# Purine nucleoside phosphorylase DeoD-type (deoD) in Helicobacter pylori

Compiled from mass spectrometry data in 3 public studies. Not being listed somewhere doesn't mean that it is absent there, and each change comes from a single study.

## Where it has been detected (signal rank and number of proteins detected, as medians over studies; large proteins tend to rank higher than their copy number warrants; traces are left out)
- cultured cells  #400 of 1100 (3 studies, 340 to 600)

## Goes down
- shaving supernatant of live Helicobacter pylori strain J99 cells; trypsin shaving vs no trypsin, 10 min, unfixed cells: 2× (n=4)
- shaving supernatant of live Helicobacter pylori strain J99 cells; trypsin shaving vs no trypsin, 30 min, unfixed cells: 2.5× (n=4)